**Proteins of the brain cytosolic fraction from young male mice carrying human APOE3 (1 to 125 of 3526)**

Male mice in which mouse Apoe was replaced by the human APOE3 allele, the reference isoform for Alzheimer's disease risk, were studied at 3 months of age. After saline perfusion, one brain hemisphere was homogenized and the soluble cytosolic fraction was separated from membranes by centrifugation. The mice had received heavy water for turnover measurements, and abundance was taken from the earliest labelling time points.

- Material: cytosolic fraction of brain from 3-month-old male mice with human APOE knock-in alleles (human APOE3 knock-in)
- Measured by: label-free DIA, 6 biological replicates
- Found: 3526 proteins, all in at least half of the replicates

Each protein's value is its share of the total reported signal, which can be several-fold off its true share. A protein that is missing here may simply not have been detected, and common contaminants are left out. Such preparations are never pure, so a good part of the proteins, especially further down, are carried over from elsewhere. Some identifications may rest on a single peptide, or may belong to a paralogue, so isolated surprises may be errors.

{"Symbol": "Tuba1c", "Accession": "P68373", "Name": "Tubulin alpha-1C chain", "Amount (%)": 4.5, "Seen in": "6/6", "Annotated in": "cytoplasm and cytoskeleton"}
{"Symbol": "Actb", "Accession": "P60710", "Name": "Actin, cytoplasmic 1", "Amount (%)": 2.9, "Seen in": "6/6", "Annotated in": "cytoplasm and cytoskeleton"}
{"Symbol": "Tubb3", "Accession": "Q9ERD7", "Name": "Tubulin beta-3 chain", "Amount (%)": 2.4, "Seen in": "6/6", "Annotated in": "cytoplasm and cytoskeleton"}
{"Symbol": "Tubb4a", "Accession": "Q9D6F9", "Name": "Tubulin beta-4A chain", "Amount (%)": 2.2, "Seen in": "6/6", "Annotated in": "cytoplasm and cytoskeleton"}
{"Symbol": "Ckb", "Accession": "Q04447", "Name": "Creatine kinase B-type", "Amount (%)": 1.9, "Seen in": "6/6", "Annotated in": "cytoplasm and cytosol"}
{"Symbol": "Gapdh", "Accession": "P16858", "Name": "Glyceraldehyde-3-phosphate dehydrogenase", "Amount (%)": 1.3, "Seen in": "6/6", "Annotated in": "cytoplasm and cytosol"}
{"Symbol": "Ywhaz", "Accession": "P63101", "Name": "14-3-3 protein zeta/delta", "Amount (%)": 1.3, "Seen in": "6/6", "Annotated in": "cytoplasm and melanosome"}
{"Symbol": "Mdh1", "Accession": "P14152", "Name": "Malate dehydrogenase, cytoplasmic", "Amount (%)": 1.2, "Seen in": "6/6", "Annotated in": "cytoplasm and cytosol"}
{"Symbol": "Ywhae", "Accession": "P62259", "Name": "14-3-3 protein epsilon", "Amount (%)": 1.2, "Seen in": "6/6", "Annotated in": "nucleus and cytoplasm"}
{"Symbol": "Aldoa", "Accession": "P05064", "Name": "Fructose-bisphosphate aldolase A", "Amount (%)": 1.1, "Seen in": "6/6", "Annotated in": "cytoplasm and myofibril"}
{"Symbol": "Dpysl2", "Accession": "O08553", "Name": "Dihydropyrimidinase-related protein 2", "Amount (%)": 1, "Seen in": "6/6", "Annotated in": "cytoplasm and cytosol"}
{"Symbol": "Pkm", "Accession": "P52480", "Name": "Pyruvate kinase PKM", "Amount (%)": 0.96, "Seen in": "6/6", "Annotated in": "cytoplasm and nucleus"}
{"Symbol": "Tubb2a", "Accession": "Q7TMM9", "Name": "Tubulin beta-2A chain", "Amount (%)": 0.85, "Seen in": "6/6", "Annotated in": "cytoplasm and cytoskeleton"}
{"Symbol": "Ldhb", "Accession": "P16125", "Name": "L-lactate dehydrogenase B chain", "Amount (%)": 0.82, "Seen in": "6/6", "Annotated in": "cytoplasm and mitochondrion"}
{"Symbol": "Tubb5", "Accession": "P99024", "Name": "Tubulin beta-5 chain", "Amount (%)": 0.82, "Seen in": "6/6", "Annotated in": "cytoplasm and cytoskeleton"}
{"Symbol": "Tuba4a", "Accession": "P68368", "Name": "Tubulin alpha-4A chain", "Amount (%)": 0.79, "Seen in": "6/6", "Annotated in": "cytoplasm and cytoskeleton"}
{"Symbol": "Hspa8", "Accession": "P63017", "Name": "Heat shock cognate 71 kDa protein", "Amount (%)": 0.7, "Seen in": "6/6", "Annotated in": "cytoplasm and melanosome"}
{"Symbol": "Mdh2", "Accession": "P08249", "Name": "Malate dehydrogenase, mitochondrial", "Amount (%)": 0.67, "Seen in": "6/6", "Annotated in": "mitochondrion"}
{"Symbol": "Eno1", "Accession": "P17182", "Name": "Alpha-enolase", "Amount (%)": 0.65, "Seen in": "6/6", "Annotated in": "cytoplasm and cell membrane"}
{"Symbol": "Got1", "Accession": "P05201", "Name": "Aspartate aminotransferase, cytoplasmic", "Amount (%)": 0.65, "Seen in": "6/6", "Annotated in": "cytoplasm"}
{"Symbol": "Pebp1", "Accession": "P70296", "Name": "Phosphatidylethanolamine-binding protein 1", "Amount (%)": 0.63, "Seen in": "6/6", "Annotated in": "cytoplasm"}
{"Symbol": "Hsp90aa1", "Accession": "P07901", "Name": "Heat shock protein HSP 90-alpha", "Amount (%)": 0.63, "Seen in": "6/6", "Annotated in": "nucleus and cytoplasm"}
{"Symbol": "Pgam1", "Accession": "Q9DBJ1", "Name": "Phosphoglycerate mutase 1", "Amount (%)": 0.62, "Seen in": "6/6", "Annotated in": ""}
{"Symbol": "Ppia", "Accession": "P17742", "Name": "Peptidyl-prolyl cis-trans isomerase A", "Amount (%)": 0.56, "Seen in": "6/6", "Annotated in": "cytoplasm and secreted"}
{"Symbol": "Eno2", "Accession": "P17183", "Name": "Gamma-enolase", "Amount (%)": 0.54, "Seen in": "6/6", "Annotated in": "cytoplasm and cell membrane"}
{"Symbol": "Eef1a1", "Accession": "P10126", "Name": "Elongation factor 1-alpha 1", "Amount (%)": 0.54, "Seen in": "6/6", "Annotated in": "cytoplasm and nucleus"}
{"Symbol": "Actbl2", "Accession": "Q8BFZ3", "Name": "Beta-actin-like protein 2", "Amount (%)": 0.51, "Seen in": "6/6", "Annotated in": "cytoplasm and cytoskeleton"}
{"Symbol": "Pgk1", "Accession": "P09411", "Name": "Phosphoglycerate kinase 1", "Amount (%)": 0.51, "Seen in": "6/6", "Annotated in": "cytoplasm and cytosol"}
{"Symbol": "Tpi1", "Accession": "P17751", "Name": "Triosephosphate isomerase", "Amount (%)": 0.5, "Seen in": "6/6", "Annotated in": "cytoplasm"}
{"Symbol": "Sod1", "Accession": "P08228", "Name": "Superoxide dismutase [Cu-Zn]", "Amount (%)": 0.47, "Seen in": "6/6", "Annotated in": "cytoplasm and nucleus"}
{"Symbol": "Sncb", "Accession": "Q91ZZ3", "Name": "Beta-synuclein", "Amount (%)": 0.47, "Seen in": "6/6", "Annotated in": "cytoplasm"}
{"Symbol": "Hsp90ab1", "Accession": "P11499", "Name": "Heat shock protein HSP 90-beta", "Amount (%)": 0.45, "Seen in": "6/6", "Annotated in": "cytoplasm and melanosome"}
{"Symbol": "Rab3a", "Accession": "P63011", "Name": "Ras-related protein Rab-3A", "Amount (%)": 0.44, "Seen in": "6/6", "Annotated in": "cytoplasm and cytosol"}
{"Symbol": "Arhgdia", "Accession": "Q99PT1", "Name": "Rho GDP-dissociation inhibitor 1", "Amount (%)": 0.42, "Seen in": "6/6", "Annotated in": "cytoplasm"}
{"Symbol": "Tubb4b", "Accession": "P68372", "Name": "Tubulin beta-4B chain", "Amount (%)": 0.42, "Seen in": "6/6", "Annotated in": "cytoplasm and cytoskeleton"}
{"Symbol": "Ywhag", "Accession": "P61982", "Name": "14-3-3 protein gamma", "Amount (%)": 0.41, "Seen in": "6/6", "Annotated in": "cytoplasm and cytosol"}
{"Symbol": "Dnm1", "Accession": "P39053", "Name": "Dynamin-1", "Amount (%)": 0.41, "Seen in": "6/6", "Annotated in": "cell membrane and membrane"}
{"Symbol": "Aldoc", "Accession": "P05063", "Name": "Fructose-bisphosphate aldolase C", "Amount (%)": 0.4, "Seen in": "6/6", "Annotated in": ""}
{"Symbol": "Pak1", "Accession": "O88643", "Name": "Serine/threonine-protein kinase PAK 1", "Amount (%)": 0.4, "Seen in": "6/6", "Annotated in": "cytoplasm and cell junction"}
{"Symbol": "Cltc", "Accession": "Q68FD5", "Name": "Clathrin heavy chain 1", "Amount (%)": 0.4, "Seen in": "6/6", "Annotated in": "cytoplasmic vesicle membrane and membrane"}
{"Symbol": "Tuba3a", "Accession": "P05214", "Name": "Tubulin alpha-3 chain", "Amount (%)": 0.39, "Seen in": "6/6", "Annotated in": "cytoplasm and cytoskeleton"}
{"Symbol": "Acot7", "Accession": "Q91V12", "Name": "Cytosolic acyl coenzyme A thioester hydrolase", "Amount (%)": 0.38, "Seen in": "6/6", "Annotated in": "cytoplasm and cytosol"}
{"Symbol": "Gdi1", "Accession": "P50396", "Name": "Rab GDP dissociation inhibitor alpha", "Amount (%)": 0.37, "Seen in": "6/6", "Annotated in": "cytoplasm and Golgi"}
{"Symbol": "Glul", "Accession": "P15105", "Name": "Glutamine synthetase", "Amount (%)": 0.35, "Seen in": "6/6", "Annotated in": "cytoplasm and cytosol"}
{"Symbol": "Prdx2", "Accession": "Q61171", "Name": "Peroxiredoxin-2", "Amount (%)": 0.34, "Seen in": "6/6", "Annotated in": "cytoplasm"}
{"Symbol": "Atp1a3", "Accession": "Q6PIC6", "Name": "Sodium/potassium-transporting ATPase subunit alpha-3", "Amount (%)": 0.34, "Seen in": "6/6", "Annotated in": "cell membrane"}
{"Symbol": "Prdx6", "Accession": "O08709", "Name": "Peroxiredoxin-6", "Amount (%)": 0.34, "Seen in": "6/6", "Annotated in": "cytoplasm and lysosome"}
{"Symbol": "Ppp3ca", "Accession": "P63328", "Name": "Protein phosphatase 3 catalytic subunit alpha", "Amount (%)": 0.33, "Seen in": "6/6", "Annotated in": "cytoplasm and cell membrane"}
{"Symbol": "Aco2", "Accession": "Q99KI0", "Name": "Aconitate hydratase, mitochondrial", "Amount (%)": 0.31, "Seen in": "6/6", "Annotated in": "mitochondrion"}
{"Symbol": "Cfl1", "Accession": "P18760", "Name": "Cofilin-1", "Amount (%)": 0.31, "Seen in": "6/6", "Annotated in": "nucleus and cytoplasm"}
{"Symbol": "Got2", "Accession": "P05202", "Name": "Aspartate aminotransferase, mitochondrial", "Amount (%)": 0.31, "Seen in": "6/6", "Annotated in": "mitochondrion and cell membrane"}
{"Symbol": "Nme1", "Accession": "P15532", "Name": "Nucleoside diphosphate kinase A", "Amount (%)": 0.29, "Seen in": "6/6", "Annotated in": "cytoplasm and nucleus"}
{"Symbol": "Calb2", "Accession": "Q08331", "Name": "Calretinin", "Amount (%)": 0.28, "Seen in": "6/6", "Annotated in": "synapse and cell projection"}
{"Symbol": "Dpysl3", "Accession": "Q62188", "Name": "Dihydropyrimidinase-related protein 3", "Amount (%)": 0.27, "Seen in": "6/6", "Annotated in": "cytoplasm and cell projection"}
{"Symbol": "Uchl1", "Accession": "Q9R0P9", "Name": "Ubiquitin carboxyl-terminal hydrolase isozyme L1", "Amount (%)": 0.26, "Seen in": "6/6", "Annotated in": "cytoplasm and endoplasmic reticulum"}
{"Symbol": "Crmp1", "Accession": "P97427", "Name": "Dihydropyrimidinase-related protein 1", "Amount (%)": 0.26, "Seen in": "6/6", "Annotated in": "cytoplasm and cytoskeleton"}
{"Symbol": "Syn1", "Accession": "O88935", "Name": "Synapsin-1", "Amount (%)": 0.26, "Seen in": "6/6", "Annotated in": "synapse and Golgi"}
{"Symbol": "Stxbp1", "Accession": "O08599", "Name": "Syntaxin-binding protein 1", "Amount (%)": 0.26, "Seen in": "6/6", "Annotated in": "cytoplasm and cytosol"}
{"Symbol": "Acta2", "Accession": "P62737", "Name": "Actin, aortic smooth muscle", "Amount (%)": 0.25, "Seen in": "3/6", "Annotated in": "cytoplasm and cytoskeleton"}
{"Symbol": "Arf3", "Accession": "P61205", "Name": "ADP-ribosylation factor 3", "Amount (%)": 0.25, "Seen in": "6/6", "Annotated in": "Golgi and cytoplasm"}
{"Symbol": "Hint1", "Accession": "P70349", "Name": "Adenosine 5'-monophosphoramidase HINT1", "Amount (%)": 0.25, "Seen in": "6/6", "Annotated in": "cytoplasm and nucleus"}
{"Symbol": "Calm1", "Accession": "P0DP26", "Name": "Calmodulin-1", "Amount (%)": 0.25, "Seen in": "6/6", "Annotated in": "cytoplasm and cytoskeleton"}
{"Symbol": "Nme2", "Accession": "Q01768", "Name": "Nucleoside diphosphate kinase B", "Amount (%)": 0.24, "Seen in": "6/6", "Annotated in": "cytoplasm and cell projection"}
{"Symbol": "Uba1", "Accession": "Q02053", "Name": "Ubiquitin-like modifier-activating enzyme 1", "Amount (%)": 0.24, "Seen in": "6/6", "Annotated in": "cytoplasm and mitochondrion"}
{"Symbol": "Fkbp1a", "Accession": "P26883", "Name": "Peptidyl-prolyl cis-trans isomerase FKBP1A", "Amount (%)": 0.23, "Seen in": "6/6", "Annotated in": "cytoplasm and cytosol"}
{"Symbol": "Alb", "Accession": "P07724", "Name": "Albumin", "Amount (%)": 0.23, "Seen in": "6/6", "Annotated in": "secreted"}
{"Symbol": "Pfn2", "Accession": "Q9JJV2", "Name": "Profilin-2", "Amount (%)": 0.23, "Seen in": "6/6", "Annotated in": "cytoplasm and cytoskeleton"}
{"Symbol": "Prdx5", "Accession": "P99029", "Name": "Peroxiredoxin-5, mitochondrial", "Amount (%)": 0.23, "Seen in": "6/6", "Annotated in": "mitochondrion and cytoplasm"}
{"Symbol": "Ubb", "Accession": "P0CG49", "Name": "Polyubiquitin-B", "Amount (%)": 0.22, "Seen in": "3/6", "Annotated in": "cytoplasm and nucleus"}
{"Symbol": "Prdx1", "Accession": "P35700", "Name": "Peroxiredoxin-1", "Amount (%)": 0.22, "Seen in": "6/6", "Annotated in": "cytoplasm"}
{"Symbol": "Syp", "Accession": "Q62277", "Name": "Synaptophysin", "Amount (%)": 0.22, "Seen in": "6/6", "Annotated in": "cytoplasmic vesicle and secretory vesicle"}
{"Symbol": "Syn2", "Accession": "Q64332", "Name": "Synapsin-2", "Amount (%)": 0.22, "Seen in": "6/6", "Annotated in": "synapse"}
{"Symbol": "Mapt", "Accession": "P10637", "Name": "Microtubule-associated protein tau", "Amount (%)": 0.21, "Seen in": "6/6", "Annotated in": "cytoplasm and cytosol"}
{"Symbol": "Pafah1b2", "Accession": "Q61206", "Name": "Platelet-activating factor acetylhydrolase IB subunit alpha2", "Amount (%)": 0.21, "Seen in": "6/6", "Annotated in": "cytoplasm"}
{"Symbol": "Ywhah", "Accession": "P68510", "Name": "14-3-3 protein eta", "Amount (%)": 0.21, "Seen in": "6/6", "Annotated in": "cytoplasm"}
{"Symbol": "Atp6v1a", "Accession": "P50516", "Name": "V-type proton ATPase catalytic subunit A", "Amount (%)": 0.21, "Seen in": "6/6", "Annotated in": "cytoplasm and cytosol"}
{"Symbol": "Ldha", "Accession": "P06151", "Name": "L-lactate dehydrogenase A chain", "Amount (%)": 0.21, "Seen in": "6/6", "Annotated in": "cytoplasm"}
{"Symbol": "Tars1", "Accession": "Q9D0R2", "Name": "Threonine--tRNA ligase 1, cytoplasmic", "Amount (%)": 0.21, "Seen in": "6/6", "Annotated in": "cytoplasm"}
{"Symbol": "Ak1", "Accession": "Q9R0Y5", "Name": "Adenylate kinase isoenzyme 1", "Amount (%)": 0.2, "Seen in": "6/6", "Annotated in": "cytoplasm"}
{"Symbol": "Hspe1", "Accession": "Q64433", "Name": "10 kDa heat shock protein, mitochondrial", "Amount (%)": 0.2, "Seen in": "6/6", "Annotated in": "mitochondrion"}
{"Symbol": "Pvalb", "Accession": "P32848", "Name": "Parvalbumin alpha", "Amount (%)": 0.2, "Seen in": "6/6", "Annotated in": ""}
{"Symbol": "Gpi", "Accession": "P06745", "Name": "Glucose-6-phosphate isomerase", "Amount (%)": 0.19, "Seen in": "6/6", "Annotated in": "cytoplasm and secreted"}
{"Symbol": "Atp6v1b2", "Accession": "P62814", "Name": "V-type proton ATPase subunit B, brain isoform", "Amount (%)": 0.19, "Seen in": "6/6", "Annotated in": "apical cell membrane and melanosome"}
{"Symbol": "Vcp", "Accession": "Q01853", "Name": "Transitional endoplasmic reticulum ATPase", "Amount (%)": 0.19, "Seen in": "6/6", "Annotated in": "cytoplasm and cytosol"}
{"Symbol": "Snca", "Accession": "O55042", "Name": "Alpha-synuclein", "Amount (%)": 0.19, "Seen in": "6/6", "Annotated in": "cytoplasm and membrane"}
{"Symbol": "Pygb", "Accession": "Q8CI94", "Name": "Glycogen phosphorylase, brain form", "Amount (%)": 0.19, "Seen in": "6/6", "Annotated in": ""}
{"Symbol": "Gstp1", "Accession": "P19157", "Name": "Glutathione S-transferase P 1", "Amount (%)": 0.18, "Seen in": "6/6", "Annotated in": "cytoplasm and mitochondrion"}
{"Symbol": "Mbp", "Accession": "P04370", "Name": "Myelin basic protein", "Amount (%)": 0.18, "Seen in": "6/6", "Annotated in": "myelin membrane and cytoplasm"}
{"Symbol": "Gstm1", "Accession": "P10649", "Name": "Glutathione S-transferase Mu 1", "Amount (%)": 0.17, "Seen in": "6/6", "Annotated in": "cytoplasm"}
{"Symbol": "Wdr1", "Accession": "O88342", "Name": "WD repeat-containing protein 1", "Amount (%)": 0.17, "Seen in": "6/6", "Annotated in": "cytoplasm and cytoskeleton"}
{"Symbol": "Ca2", "Accession": "P00920", "Name": "Carbonic anhydrase 2", "Amount (%)": 0.17, "Seen in": "6/6", "Annotated in": "cytoplasm and cell membrane"}
{"Symbol": "Arf5", "Accession": "P84084", "Name": "ADP-ribosylation factor 5", "Amount (%)": 0.17, "Seen in": "6/6", "Annotated in": "Golgi and cytoplasm"}
{"Symbol": "Actg2", "Accession": "P63268", "Name": "Actin, gamma-enteric smooth muscle", "Amount (%)": 0.17, "Seen in": "3/6", "Annotated in": "cytoplasm and cytoskeleton"}
{"Symbol": "Sod2", "Accession": "P09671", "Name": "Superoxide dismutase [Mn], mitochondrial", "Amount (%)": 0.16, "Seen in": "6/6", "Annotated in": "mitochondrion"}
{"Symbol": "Cs", "Accession": "Q9CZU6", "Name": "Citrate synthase, mitochondrial", "Amount (%)": 0.16, "Seen in": "6/6", "Annotated in": "mitochondrion"}
{"Symbol": "Ywhab", "Accession": "Q9CQV8", "Name": "14-3-3 protein beta/alpha", "Amount (%)": 0.16, "Seen in": "6/6", "Annotated in": "cytoplasm and melanosome"}
{"Symbol": "Ap2m1", "Accession": "P84091", "Name": "AP-2 complex subunit mu", "Amount (%)": 0.16, "Seen in": "6/6", "Annotated in": "cell membrane and membrane"}
{"Symbol": "Park7", "Accession": "Q99LX0", "Name": "Parkinson disease protein 7 homolog", "Amount (%)": 0.15, "Seen in": "6/6", "Annotated in": "cell membrane and cytoplasm"}
{"Symbol": "Glud1", "Accession": "P26443", "Name": "Glutamate dehydrogenase 1, mitochondrial", "Amount (%)": 0.15, "Seen in": "6/6", "Annotated in": "mitochondrion and endoplasmic reticulum"}
{"Symbol": "Pfn1", "Accession": "P62962", "Name": "Profilin-1", "Amount (%)": 0.14, "Seen in": "6/6", "Annotated in": "cytoplasm and cytoskeleton"}
{"Symbol": "Gnao1", "Accession": "P18872", "Name": "Guanine nucleotide-binding protein G(o) subunit alpha", "Amount (%)": 0.14, "Seen in": "6/6", "Annotated in": "cell membrane and membrane"}
{"Symbol": "Eif4a1", "Accession": "P60843", "Name": "Eukaryotic initiation factor 4A-I", "Amount (%)": 0.14, "Seen in": "6/6", "Annotated in": "cytoplasm and perinuclear region"}
{"Symbol": "Syngr3", "Accession": "Q8R191", "Name": "Synaptogyrin-3", "Amount (%)": 0.14, "Seen in": "6/6", "Annotated in": "cytoplasmic vesicle and secretory vesicle"}
{"Symbol": "Eef1a2", "Accession": "P62631", "Name": "Elongation factor 1-alpha 2", "Amount (%)": 0.13, "Seen in": "6/6", "Annotated in": "endoplasmic reticulum"}
{"Symbol": "Stmn1", "Accession": "P54227", "Name": "Stathmin", "Amount (%)": 0.13, "Seen in": "6/6", "Annotated in": "cytoplasm and cytoskeleton"}
{"Symbol": "Ube2o", "Accession": "Q6ZPJ3", "Name": "(E3-independent) E2 ubiquitin-conjugating enzyme UBE2O", "Amount (%)": 0.13, "Seen in": "6/6", "Annotated in": "cytoplasm and nucleus"}
{"Symbol": "Txn", "Accession": "P10639", "Name": "Thioredoxin", "Amount (%)": 0.13, "Seen in": "6/6", "Annotated in": "nucleus and cytoplasm"}
{"Symbol": "Map6", "Accession": "Q7TSJ2", "Name": "Microtubule-associated protein 6", "Amount (%)": 0.13, "Seen in": "6/6", "Annotated in": "cytoplasm and cytoskeleton"}
{"Symbol": "Nsf", "Accession": "P46460", "Name": "Vesicle-fusing ATPase", "Amount (%)": 0.13, "Seen in": "6/6", "Annotated in": "cytoplasm"}
{"Symbol": "Map1a", "Accession": "Q9QYR6", "Name": "Microtubule-associated protein 1A", "Amount (%)": 0.13, "Seen in": "6/6", "Annotated in": "cytoplasm and cytoskeleton"}
{"Symbol": "Otub1", "Accession": "Q7TQI3", "Name": "Ubiquitin thioesterase OTUB1", "Amount (%)": 0.13, "Seen in": "6/6", "Annotated in": "cytoplasm"}
{"Symbol": "Abat", "Accession": "P61922", "Name": "4-aminobutyrate aminotransferase, mitochondrial", "Amount (%)": 0.13, "Seen in": "6/6", "Annotated in": "mitochondrion"}
{"Symbol": "Camk2a", "Accession": "P11798", "Name": "Calcium/calmodulin-dependent protein kinase type II subunit alpha", "Amount (%)": 0.13, "Seen in": "6/6", "Annotated in": "cytoplasm and synapse"}
{"Symbol": "Amph", "Accession": "Q7TQF7", "Name": "Amphiphysin", "Amount (%)": 0.13, "Seen in": "6/6", "Annotated in": "cytoplasmic vesicle and secretory vesicle"}
{"Symbol": "Impa1", "Accession": "O55023", "Name": "Inositol monophosphatase 1", "Amount (%)": 0.12, "Seen in": "6/6", "Annotated in": "cytoplasm"}
{"Symbol": "Snap91", "Accession": "Q61548", "Name": "Clathrin coat assembly protein AP180", "Amount (%)": 0.12, "Seen in": "6/6", "Annotated in": "cell membrane and membrane"}
{"Symbol": "Syngr1", "Accession": "O55100", "Name": "Synaptogyrin-1", "Amount (%)": 0.12, "Seen in": "6/6", "Annotated in": "cytoplasmic vesicle and secretory vesicle"}
{"Symbol": "Phyhipl", "Accession": "Q8BGT8", "Name": "Phytanoyl-CoA hydroxylase-interacting protein-like", "Amount (%)": 0.12, "Seen in": "6/6", "Annotated in": ""}
{"Symbol": "Tubb6", "Accession": "Q922F4", "Name": "Tubulin beta-6 chain", "Amount (%)": 0.12, "Seen in": "6/6", "Annotated in": "cytoplasm and cytoskeleton"}
{"Symbol": "Pfkm", "Accession": "P47857", "Name": "ATP-dependent 6-phosphofructokinase, muscle type", "Amount (%)": 0.12, "Seen in": "6/6", "Annotated in": "cytoplasm and cell projection"}
{"Symbol": "Sh3gl2", "Accession": "Q62420", "Name": "Endophilin-A1", "Amount (%)": 0.12, "Seen in": "6/6", "Annotated in": "cytoplasm and membrane"}
{"Symbol": "Tkt", "Accession": "P40142", "Name": "Transketolase", "Amount (%)": 0.12, "Seen in": "6/6", "Annotated in": ""}
{"Symbol": "Ppp2r1a", "Accession": "Q76MZ3", "Name": "Serine/threonine-protein phosphatase 2A 65 kDa regulatory subunit A alpha isoform", "Amount (%)": 0.12, "Seen in": "6/6", "Annotated in": "cytoplasm and nucleus"}
{"Symbol": "Ube2n", "Accession": "P61089", "Name": "Ubiquitin-conjugating enzyme E2 N", "Amount (%)": 0.12, "Seen in": "6/6", "Annotated in": "nucleus and cytoplasm"}
{"Symbol": "Qdpr", "Accession": "Q8BVI4", "Name": "Dihydropteridine reductase", "Amount (%)": 0.12, "Seen in": "6/6", "Annotated in": ""}

Tubulins, actin, brain creatine kinase, 14-3-3 proteins and glycolytic enzymes make up most of the top of the list. Hemoglobin chains rank among the most abundant proteins, indicating residual blood despite perfusion, and the presence of the sodium/potassium-ATPase alpha-3 subunit points to some membrane carry-over.